# Aging of wild-type mouse red blood cells in circulation, day 20 versus day 8

Mouse red blood cells lack a nucleus and circulate for about 50 days. All circulating red cells of wild-type male mice were labelled in vivo with biotin, and the labelled cells were recovered magnetically at 8 or 20 days. The labelled population therefore consists of cells at least 8 or at least 20 days old, and comparing them follows red cells as they age in the body.

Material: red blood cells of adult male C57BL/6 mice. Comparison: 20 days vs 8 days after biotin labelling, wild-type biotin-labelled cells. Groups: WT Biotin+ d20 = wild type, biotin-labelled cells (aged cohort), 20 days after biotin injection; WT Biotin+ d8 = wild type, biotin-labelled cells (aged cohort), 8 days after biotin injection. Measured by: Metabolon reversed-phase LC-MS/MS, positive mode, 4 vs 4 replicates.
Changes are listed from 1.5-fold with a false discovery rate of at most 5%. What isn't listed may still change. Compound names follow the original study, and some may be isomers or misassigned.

Of 40 compounds tested, 2 were higher and 7 lower in “WT Biotin+ d20” than in “WT Biotin+ d8”.

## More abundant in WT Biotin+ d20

| Metabolite | Fold change | Same direction in |
| --- | --- | --- |
| IMP | 1.6-fold | 4/4 |
| gamma-Glutamylvaline | 1.6-fold | 4/4 |

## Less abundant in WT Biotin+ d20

| Name | Fold change | Same direction in |
| --- | --- | --- |
| Carnitine | 2.9-fold | 4/4 |
| Deoxycarnitine | 2.9-fold | 4/4 |
| CAR 2:0 | 2.5-fold | 4/4 |
| Spermidine | 2.2-fold | 4/4 |
| Choline | 1.8-fold | 4/4 |
| Betaine | 1.7-fold | 4/4 |
| Ergothioneine | 1.7-fold | 4/4 |

Carnitine, deoxycarnitine and acetylcarnitine fall strongly as the cells age, along with spermidine, choline, betaine and ergothioneine. IMP, a breakdown product of adenine nucleotides, rises.